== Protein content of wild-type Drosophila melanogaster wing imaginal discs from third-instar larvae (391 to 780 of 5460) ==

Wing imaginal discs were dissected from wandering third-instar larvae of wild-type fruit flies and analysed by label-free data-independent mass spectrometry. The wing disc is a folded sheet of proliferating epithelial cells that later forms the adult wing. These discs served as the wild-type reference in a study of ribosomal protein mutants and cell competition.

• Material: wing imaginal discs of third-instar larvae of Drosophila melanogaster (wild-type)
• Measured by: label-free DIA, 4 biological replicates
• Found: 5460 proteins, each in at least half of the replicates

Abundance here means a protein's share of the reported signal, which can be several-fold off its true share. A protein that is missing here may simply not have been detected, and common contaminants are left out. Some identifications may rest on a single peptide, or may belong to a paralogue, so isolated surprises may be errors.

Rank	Gene name	Description	Amount (ppm)
391	nonA	Protein no-on-transient A	380
392	IleRS	isoleucine--tRNA ligase	370
393	Ars2	Serrate RNA effector molecule homolog	370
394	SdhA	Succinate dehydrogenase [ubiquinone] flavoprotein subunit, mitochondrial	370
395	E3	Dihydrolipoyl dehydrogenase	370
396	Cand1	Cullin-associated NEDD8-dissociated protein 1	370
397	mAcon1	Aconitate hydratase, mitochondrial	370
398	Rrp1/Max	Recombination repair protein 1	370
399	mus101	Mutagen-sensitive 101	370
400	Aldh	Aldehyde dehydrogenase	370
401	Fmr1	Fragile X messenger ribonucleoprotein 1 homolog	370
402	shg	DE-cadherin	370
403	Arp1	Actin-related protein 1	370
404	lig	Protein lingerer	370
405	BEST:GH11240	Bifunctional purine biosynthesis protein ATIC	360
406	PF1	PHD finger protein 12	360
407	AIMP2	Probable aminoacyl tRNA synthase complex-interacting multifunctional protein 2	360
408	Got1	Glutamate oxaloacetate transaminase 1, isoform B	360
409	Dmel\CG10565	LD23875p	360
410	SmE	Probable small nuclear ribonucleoprotein E	360
411	Rac2/Rac1/Cdc42	Ras-related protein Rac2	360
412	Kap-alpha3	Importin subunit alpha	360
413	Prp19	Pre-mRNA-processing factor 19	350
414	vig	Flagrante delicto Y, isoform D	350
415	CG10417	Probable protein phosphatase CG10417	350
416	Uggt	UDP-glucose:glycoprotein glucosyltransferase	350
417	nrv2	Sodium/potassium-transporting ATPase subunit beta-2	350
418	eIF3i	Eukaryotic translation initiation factor 3 subunit I	350
419	CD98hc	alpha-glucosidase	350
420	Hmu	Adipocyte plasma membrane-associated protein Hemomucin	350
421	Nmt	Glycylpeptide N-tetradecanoyltransferase	340
422	beta'COP	Coatomer subunit beta'	340
423	RpS12	Small ribosomal subunit protein eS12	340
424	CG3760	Protein CDV3 homolog	340
425	PIG-B	GPI mannosyltransferase 3	340
426	mts/Pp4-19C	Serine/threonine-protein phosphatase PP2A	340
427	Got2	Aspartate aminotransferase	340
428	cathD	Cathepsin D	340
429	mtSSB	Single-stranded DNA-binding protein, mitochondrial	340
430	Grp170	EG:25E8.1 protein	330
431	eIF6	Eukaryotic translation initiation factor 6	330
432	Hsdl2	Hydroxysteroid dehydrogenase-like protein 2	330
433	grsm	Granny smith, isoform F	330
434	ArgRS	Probable arginine--tRNA ligase, cytoplasmic	330
435	Fkbp59	FK506-binding protein 59	330
436	Dmel\CG10527	Farnesoic acid O-methyl transferase domain-containing protein	330
437	Ost48	Dolichyl-diphosphooligosaccharide--protein glycosyltransferase 48 kDa subunit	330
438	ATPsynB	ATP synthase subunit b, mitochondrial	330
439	Dip-B	Dipeptidase B, isoform A	330
440	Caf1-55	Chromatin assembly factor 1 p55 subunit	330
441	pch2	LD24646p	330
442	Nrx-IV	Neurexin-4	330
443	mle	Dosage compensation regulator mle	320
444	Kr-h2	Krueppel homolog 2	320
445	ALT	Aluminum tubes, isoform G	320
446	Hat1	Histone acetyltransferase type B catalytic subunit	320
447	Pgk	Phosphoglycerate kinase	320
448	Glo1	lactoylglutathione lyase	320
449	Pabp2	Polyadenylate-binding protein 2	320
450	Nopp140	Nopp140, isoform E	320
451	dpa	DNA replication licensing factor MCM4	320
452	RfC3	Replication factor C subunit 3	320
453	CG7489	TIL domain-containing protein	320
454	mAcon2	Aconitate hydratase, mitochondrial	320
455	Rpn6	26S proteasome non-ATPase regulatory subunit 11	320
456	HDAC1	Histone deacetylase HDAC1	320
457	Ssrp/HmgD	FACT complex subunit Ssrp1	320
458	Dhc64C	Dynein heavy chain, cytoplasmic	320
459	CG8635	Zinc finger CCCH domain-containing protein 15 homolog	310
460	Adss	Adenylosuccinate synthetase	310
461	nocte	LP18708p	310
462	alphaCOP	Coatomer subunit alpha	310
463	Kap-alpha1	Importin subunit alpha	310
464	Cth	cystathionine gamma-lyase	310
465	Chd64	Transgelin	310
466	snf	U1 small nuclear ribonucleoprotein A	310
467	MetRS	Methionine--tRNA ligase, cytoplasmic	310
468	Sema1b	MIP07328p	310
469	Ctps	CTP synthase	310
470	Dmel\CG3609	Trans-1,2-dihydrobenzene-1,2-diol dehydrogenase	310
471	Nup358	E3 SUMO-protein ligase RanBP2	310
472	Cat	Catalase	310
473	Mcm6	DNA replication licensing factor Mcm6	310
474	GILT1	GILT-like protein 1	310
475	Rac1/Rac2/Cdc42	Ras-related protein Rac1	310
476	SC35	LD32469p	310
477	Sec61beta	Protein transport protein Sec61 subunit beta	300
478	nop5	Nucleolar protein 58	300
479	Atx2	Ataxin-2 homolog	300
480	RpL7-like	IP16805p	300
481	wdb	Widerborst, isoform H	300
482	beta-PheRS	Phenylalanine--tRNA ligase beta subunit	300
483	Gyg	Glycogenin, isoform E	300
484	alpha-PheRS	Phenylalanine--tRNA ligase alpha subunit	300
485	GstD1	Glutathione S-transferase D1	300
486	O-fut1	GDP-fucose protein O-fucosyltransferase 1	300
487	pont	RuvB-like helicase 1	300
488	Cndp2	Carnosine dipeptidase 2, isoform A	300
489	RanBP3	LD02979p	300
490	Prosalpha5	Proteasome subunit alpha type-5	300
491	pod1	Coronin	300
492	anon-WO0118547.398	LD45254p	300
493	Prosbeta3	Proteasome subunit beta type-3	300
494	RFeSP	Cytochrome b-c1 complex subunit Rieske, mitochondrial	290
495	Phgdh	GH03305p	290
496	Mcad	Medium-chain specific acyl-CoA dehydrogenase, mitochondrial	290
497	Glt/Taf1	Glutactin	290
498	DppIII	Dipeptidyl peptidase 3	290
499	twin	poly(A)-specific ribonuclease	290
500	Lsd-2	Lipid storage droplets surface-binding protein 2	290
501	PCB	Pyruvate carboxylase	290
502	x16	Serine/arginine-rich splicing factor x16	290
503	Ras85D	Ras-like protein 1	290
504	Gp210	Nuclear pore membrane glycoprotein 210	290
505	Non1	Nucleolar GTP-binding protein 1	290
506	Clbn	Ribosome quality control complex subunit NEMF homolog	290
507	CG8611	Probable ATP-dependent RNA helicase CG8611	290
508	gammaCOP	Coatomer subunit gamma	290
509	Dmel\CG1440	Bleomycin hydrolase	280
510	eIF5B	Eukaryotic translation initiation factor 5B	280
511	Acn	Acinus, isoform A	280
512	Paics	Bifunctional phosphoribosylaminoimidazole carboxylase/phosphoribosylaminoimidazole succinocarboxamide synthetase	280
513	P5CDh1	Multifunctional fusion protein	280
514	Idgf4/Idgf6/Idgf5	Chitinase-like protein Idgf4	280
515	Pgi	Glucose-6-phosphate isomerase	280
516	muc	dihydrolipoyllysine-residue acetyltransferase	280
517	ScsbetaA	Succinate--CoA ligase	280
518	r-l	Uridine 5'-monophosphate synthase	280
519	Mcm7	DNA replication licensing factor Mcm7	280
520	LBR	Lamin-B receptor	280
521	kst	Karst, isoform E	280
522	Gss2	Glutathione synthetase	280
523	PPO1	tyrosinase	270
524	Sec13	Protein SEC13 homolog	270
525	ApepP	Xaa-Pro aminopeptidase ApepP	270
526	Ent2	Equilibrative nucleoside transporter 2, isoform A	270
527	mip130	LD07342p	270
528	Zn72D	Zinc-finger protein at 72D, isoform B	270
529	Dmel\CG11980	RE51612p	270
530	Polr3A	DNA-directed RNA polymerase subunit	270
531	Iswi	Chromatin-remodeling complex ATPase chain Iswi	270
532	holn1	CD2 antigen cytoplasmic tail-binding protein 2 homolog	270
533	UQCR-C1	Mitochondrial-processing peptidase subunit beta	270
534	r	Multifunctional protein r	270
535	bai	Transmembrane emp24 domain-containing protein bai	270
536	sls	Titin	270
537	p38a/p38b/bsk	Mitogen-activated protein kinase p38a	270
538	row	Relative of woc, isoform C	270
539	Ogdh	oxoglutarate dehydrogenase (succinyl-transferring)	270
540	Naa15-16	N(Alpha)-acetyltransferase 15/16, isoform A	270
541	Mcm2	DNA replication licensing factor Mcm2	270
542	wupA	Troponin I	270
543	Rpn5	GH11341p	260
544	tws	Protein phosphatase PP2A 55 kDa regulatory subunit	260
545	clone	Large proline-rich protein BAG6	260
546	Mtch	LD43650p	260
547	Map60	LD02709p	260
548	Cp190	Centrosome-associated zinc finger protein Cp190	260
549	Usp14	Ubiquitin carboxyl-terminal hydrolase	260
550	Dmel\CG8149	LD31448p	260
551	Tsp42Ee	Tetraspanin	260
552	msk	D-Importin 7/RanBP7	260
553	shi	Dynamin	260
554	CHOp24	CHOp24, isoform A	260
555	MBD-R2	Protein MBD-R2	260
556	Spase22-23	Signal peptidase complex subunit 3	260
557	ogre	Innexin inx1	260
558	Upf1	Regulator of nonsense transcripts 1 homolog	260
559	Rpt4	Regulatory particle triple-A ATPase 4	260
560	ras	Inosine-5'-monophosphate dehydrogenase	250
561	Jupiter	Microtubule-associated protein Jupiter	250
562	Dmel\CG4849	116 kDa U5 small nuclear ribonucleoprotein component	250
563	Pgd	6-phosphogluconate dehydrogenase, decarboxylating	250
564	Khc	Kinesin heavy chain	250
565	Nurf-38	Inorganic pyrophosphatase	250
566	Dmel\CG9281	ATP-binding cassette sub-family F member 2	250
567	Idgf6/Idgf4	Imaginal disk growth factor 6	250
568	mod(mdg4)	Modifier of mdg4	250
569	eIF4E1	Eukaryotic translation initiation factor 4E1	250
570	nito	RNA-binding protein spenito	250
571	Septin1	Septin-1	250
572	Srp72	Signal recognition particle subunit SRP72	250
573	DmRH5	RNA helicase	250
574	RpLP1	Large ribosomal subunit protein P1	250
575	Surf4	Surfeit locus protein 4 homolog	250
576	Dmel\CG1416	LD43819p	250
577	Dmel\CG31195	MIP05539p	240
578	Cbs	Cystathionine beta-synthase	240
579	Srp54	LD29830p	240
580	RpLP0-like	Ribosome assembly factor mrt4	240
581	Ge-1	Enhancer of mRNA-decapping protein 4 homolog	240
582	RPA2	CG9273 protein	240
583	Prosbeta4	Proteasome subunit beta	240
584	Cs1	Probable citrate synthase, mitochondrial	240
585	Rs1	RNA helicase	240
586	clu	Protein clueless	240
587	Dmel\CG42353	GH03748p1	240
588	Chro	Chromator, isoform A	240
589	mor	Brahma associated protein 155 kDa	240
590	rush	Pleckstrin homology domain-containing family F member 1 homolog	240
591	ValRS	Valine--tRNA ligase	240
592	Dmel\CG13887	Endoplasmic reticulum transmembrane protein	240
593	Gbeta13F	Guanine nucleotide-binding protein subunit beta-1	240
594	wls	Protein wntless	240
595	Actn	Alpha-actinin, sarcomeric	240
596	Dmel\CG1703	ATP-binding cassette sub-family F member 1	240
597	mRpS16	Small ribosomal subunit protein bS16m	230
598	slgA	Proline dehydrogenase 1, mitochondrial	230
599	Tom20	LD34461p	230
600	GS	glutamate synthase (NADH)	230
601	26-29-p	26-29kD-proteinase	230
602	nudC	Nuclear migration protein nudC	230
603	Rpi	ribose-5-phosphate isomerase	230
604	Psa	Puromycin-sensitive aminopeptidase	230
605	CG5356	U6 snRNA-associated Sm-like protein LSm4	230
606	AnxB11	Annexin B11	230
607	Cpsf6	Cleavage and polyadenylation specificity factor subunit 6	230
608	Bap60	Brahma-associated protein of 60 kDa	230
609	Acsx5	RE54693p	230
610	Sf3b1	Splicing factor 3b subunit 1, isoform A	230
611	Dmel\CG8545	LD11307p	230
612	cass	Apoptosis inhibitor 5 homolog	230
613	Rrp5	rRNA biogenesis protein RRP5	230
614	cpa	F-actin-capping protein subunit alpha	230
615	Sec23	Protein transport protein SEC23	230
616	mask	Ankyrin repeat and KH domain-containing protein mask	230
617	enok	histone acetyltransferase	230
618	Klp61F	Kinesin-like protein Klp61F	230
619	TfIIS	Transcription elongation factor S-II	230
620	CC4	LD36501p	230
621	eIF5	Eukaryotic translation initiation factor 5	230
622	lic	Licorne	220
623	Dek	Dek, isoform B	220
624	GstD9	Glutathione S transferase D9, isoform A	220
625	Bub3	Bub3, isoform A	220
626	woc	Without children, isoform B	220
627	mRpL4	Large ribosomal subunit protein uL4m	220
628	Rox8	FI04408p	220
629	Fbp2	Fat body protein 2	220
630	RfC4	Replication factor C subunit 2	220
631	Df31	Anon1A4	220
632	Dmel\CG2310	RE06389p	220
633	Bin1	Histone deacetylase complex subunit SAP18	220
634	peng	Protein penguin	220
635	Akap200	A-kinase anchor protein 200	220
636	Ns1	Guanine nucleotide-binding protein-like 3 homolog	220
637	AP-1gamma	AP-1 complex subunit gamma	220
638	Rab6	Ras-related protein Rab6	220
639	pix	Protein Pixie	220
640	Tapdelta	Translocon-associated protein subunit delta	220
641	san	Probable N-acetyltransferase san	220
642	GH07925p	Short/branched chain specific acyl-CoA dehydrogenase, mitochondrial	220
643	Irp-1B	Iron regulatory protein 1A	220
644	Vps29	Vacuolar protein sorting-associated protein 29	220
645	Dmel\CG10418	U6 snRNA-associated Sm-like protein LSm2	220
646	Rcc1	Regulator of chromosome condensation	220
647	NAT1	NAT1, isoform D	220
648	Inos	Inositol-3-phosphate synthase	220
649	Nmdmc	Bifunctional methylenetetrahydrofolate dehydrogenase/cyclohydrolase, mitochondrial	220
650	E(bx)	Nucleosome-remodeling factor subunit NURF301	220
651	pdgy	Luciferin 4-monooxygenase	220
652	Ns4	Guanine nucleotide-binding protein-like 1	220
653	tsu	RNA-binding protein 8A	220
654	MTA1-like	Metastasis associated 1-like, isoform D	220
655	wal	Electron transfer flavoprotein subunit alpha	220
656	128up	Guanylate binding protein 128up	220
657	Rab5	Ras-related protein Rab5	220
658	Rpn10	26S proteasome non-ATPase regulatory subunit 4	220
659	Sps1	Inactive selenide, water dikinase-like protein	220
660	Aldh-III	Aldehyde dehydrogenase type III, isoform Q	220
661	SdhC	Succinate dehydrogenase cytochrome b560 subunit, mitochondrial	220
662	Dmel\CG9799	WD repeat-containing protein 55 homolog	210
663	up	Troponin T, skeletal muscle	210
664	UGP	UTP--glucose-1-phosphate uridylyltransferase	210
665	AP-1-2beta	AP complex subunit beta	210
666	sn	Protein singed	210
667	Dmel\CG8478	Uncharacterized protein, isoform D	210
668	IntS3	Integrator complex subunit 3	210
669	UQCR-Q	Cytochrome b-c1 complex subunit 8	210
670	Sf3b3	Splicing factor 3B subunit 3	210
671	Cdc5	Cell division cycle 5, isoform A	210
672	Non3	Ribosome production factor 2 homolog	210
673	Ntf-2	NTF2-related export protein	210
674	pit	Probable ATP-dependent RNA helicase pitchoune	210
675	pic	DNA damage-binding protein 1	210
676	CG4951	Uncharacterized protein CG4951	210
677	Acat1	Acetyl-CoA acetyltransferase 1, isoform A	210
678	CG9132	NECAP-like protein CG9132	210
679	Ddx1	ATP-dependent RNA helicase Ddx1	210
680	larp	La-related protein 1	210
681	Sc2	very-long-chain enoyl-CoA reductase	210
682	Nup98-96	Nuclear pore complex protein Nup98-Nup96	210
683	Fas2	Fasciclin-2	210
684	zda	peptidylprolyl isomerase	200
685	Gel	Gelsolin	200
686	smid	Smallminded, isoform A	200
687	bor	ATPase family AAA domain-containing protein 3A homolog	200
688	Nup50	Nuclear pore complex protein Nup50	200
689	ND-75	NADH-ubiquinone oxidoreductase 75 kDa subunit, mitochondrial	200
690	Saf-B	Scaffold attachment factor B, isoform B	200
691	Polr2B	DNA-directed RNA polymerase II subunit RPB2	200
692	flfl	Serine/threonine-protein phosphatase 4 regulatory subunit 3	200
693	Pfas	Phosphoribosylformylglycinamidine synthase	200
694	Nup43	Nucleoporin 43kD	200
695	CG8306	Putative fatty acyl-CoA reductase CG8306	200
696	Polr2A/RpI1	DNA-directed RNA polymerase II subunit RPB1	200
697	sip1	Septin-interacting protein 1	200
698	CG5033	Ribosome biogenesis protein BOP1 homolog	200
699	l(2)gl	Lethal(2) giant larvae protein	200
700	Uev1A	GEO06356p1	200
701	RnpS1	LD23870p	200
702	anon-WO0118547.410	60S ribosome subunit biogenesis protein NIP7 homolog	200
703	mRpL19	Large ribosomal subunit protein bL19m	200
704	Dmel\CG1902	SD04017p	200
705	AP-2alpha	AP-2 complex subunit alpha	200
706	anon-WO0172774.138	GM09977p	200
707	AP-2sigma	AP complex subunit sigma	190
708	Hacl	2-hydroxyacyl-CoA lyase	190
709	brm	ATP-dependent helicase brm	190
710	Bap55	Brahma associated protein 55kD	190
711	Tim23	SD19278p	190
712	Dmel\CG11444	GM14292p	190
713	sov	Small ovary, isoform A	190
714	Ssb-c31a	RNA polymerase II transcriptional coactivator	190
715	shot	Short stop, isoform H	190
716	CkIIalpha	Casein kinase II subunit alpha	190
717	Tsf2	Transferrin 2	190
718	Arp3	Actin-related protein 3	190
719	Rab7	Ras-related protein Rab7	190
720	Hsp67Ba	Heat shock protein 67B1	190
721	l(1)G0320	Translocon-associated protein subunit alpha	190
722	fbp	fructose-bisphosphatase	190
723	Srp68	Signal recognition particle subunit SRP68	190
724	SRPK	SR protein kinase, isoform E	190
725	Dmel\CG18178	GH03795p	190
726	Dmel\CG5114	Uncharacterized protein, isoform B	190
727	Msp300	Muscle-specific protein 300 kDa	190
728	Usp7	Ubiquitin carboxyl-terminal hydrolase 7	190
729	Rbp1	RNA-binding protein 1	190
730	tum	Rac GTPase-activating protein 1	180
731	CG9480	Uncharacterized protein, isoform B	180
732	Jasper	JIL-1 anchoring and stabilizing protein, isoform A	180
733	GCS2beta	Glucosidase 2 subunit beta	180
734	GlnRS	Probable glutamine--tRNA ligase	180
735	deltaCOP	Coatomer subunit delta	180
736	Sod1	Superoxide dismutase [Cu-Zn]	180
737	Srp54k	Signal recognition particle 54 kDa protein	180
738	Cpr	NADPH--cytochrome P450 reductase	180
739	Caper	Caper, isoform A	180
740	Rtf1	RNA polymerase-associated protein Rtf1	180
741	cg1316	RE70333p	180
742	CG11583	Ribosome biogenesis protein BRX1 homolog	180
743	Acadvl	Uncharacterized protein, isoform B	180
744	dSpb1	Putative rRNA methyltransferase	180
745	P32	CG6459 protein	180
746	Dmel\CG1532	Uncharacterized protein, isoform A	180
747	alpha-Cat	Catenin alpha	180
748	CT19744	Uncharacterized protein, isoform B	180
749	Sf3b2	LD45152p	180
750	sea	Citrate transport protein	180
751	Taldo	Probable transaldolase	180
752	CkIalpha	Casein kinase I isoform alpha	180
753	Dhx15/pea	ATP-dependent RNA helicase DHX15 homolog	180
754	Not1	Not1, isoform H	180
755	Dmel\CG12171	Ketoreductase domain-containing protein	180
756	Taf7	Transcription initiation factor TFIID subunit 7	180
757	Nsun2	tRNA (cytosine(34)-C(5))-methyltransferase	180
758	Cbp80	Nuclear cap-binding protein subunit 1	180
759	l(1)G0020	RNA cytidine acetyltransferase	180
760	PolD3	DNA polymerase delta subunit 3	180
761	DNAlig1	DNA ligase 1	180
762	Nnp-1	Ribosomal RNA processing protein 1 homolog	180
763	bocks	LEM domain-containing protein Bocksbeutel	180
764	Fs(2)Ket	Importin subunit beta	180
765	Etfb	Electron transfer flavoprotein subunit beta	180
766	Ns2	Nucleolar GTP-binding protein 2	180
767	Dmel\CG1371	Nodal modulator 3	170
768	Rae1	Protein Rae1	170
769	BCL7-like	BCL7-like	170
770	l(2)k09913	LD15586p	170
771	Brr2	U5 small nuclear ribonucleoprotein 200 kDa helicase	170
772	Vap33	LD30122p	170
773	MME1/colt	Mitochondrial magnesium exporter 1	170
774	Mi-2/Chd3	Chromodomain-helicase-DNA-binding protein Mi-2 homolog	170
775	Dmel\CG2246	GH23275p	170
776	LanA	Laminin subunit alpha	170
777	PolG2	DNA polymerase subunit gamma-2, mitochondrial	170
778	RpL24-like	Probable ribosome biogenesis protein RLP24	170
779	Manf	Mesencephalic astrocyte-derived neurotrophic factor homolog	170
780	Mtr4	RNA helicase	170